# WDL5 (Protein WVD2-like 5) in Arabidopsis thaliana

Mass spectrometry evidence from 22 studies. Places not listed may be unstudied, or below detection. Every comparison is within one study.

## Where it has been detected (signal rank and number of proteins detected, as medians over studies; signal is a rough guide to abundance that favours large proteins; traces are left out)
* whole plant [#1600 of 7300 (2 studies, 1400 to 1800)]
* cell suspension culture [#2100 of 4800 (1 study)]
* seedling [#2200 of 5000 (8 studies, middle half 1700 to 2600)]
* shoot [#2300 of 5200 (2 studies, 1300 to 3300)]
* rosette [#2500 of 4000 (2 studies, 1400 to 3700)]
* leaf epidermis (Arabidopsis thaliana with Fusarium graminearum) [#2400 of 3600 (1 study)]
* root [#3200 of 6100 (2 studies, 1300 to 5200)]
* seed [#5300 of 7800 (1 study)]

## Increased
* Cvi-0 vs Col-0, imbibed seeds, polysomal fraction, in seeds of Arabidopsis thaliana accession Cvi-0 vs seeds of Arabidopsis thaliana accession Col-0: 2.4x (n=3)

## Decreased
* var1-1 mutant vs wild type, under cold stress at 12 °C, in whole Arabidopsis thaliana plants: 2.3x (n=3)
* light-grown vs dark-grown, in Arabidopsis thaliana cell suspension cultures: 1.9x (n=4)
* carbon starvation vs control with carbon, in atg5 knockout, in Arabidopsis thaliana plants: 1.5x (n=4)
* carbon starvation vs control with carbon, in atg8 nine-gene mutant, in Arabidopsis thaliana plants: 6.4x (n=4)

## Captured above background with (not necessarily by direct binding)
* TurboID-ROP6 pull-down vs TurboID-YFP alone, both IAA-treated, in streptavidin pull-downs from 7-day-old Arabidopsis thaliana seedlings expressing TurboID-Venus-ROP6 vs streptavidin pull-downs from 7-day-old Arabidopsis thaliana seedlings expressing TurboID-YFP: 7.8x (n=3)

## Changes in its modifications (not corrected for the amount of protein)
* S344 and/or S350 phosphorylation (Q94C48): phosphate vs phosphate-starved, in Arabidopsis thaliana suspension cell cultures: quantified only in phosphate (n=4)
* S344 and/or S350 phosphorylation (Q94C48): phosphate vs phosphite, in Arabidopsis thaliana suspension cell cultures: 19x higher (n=3)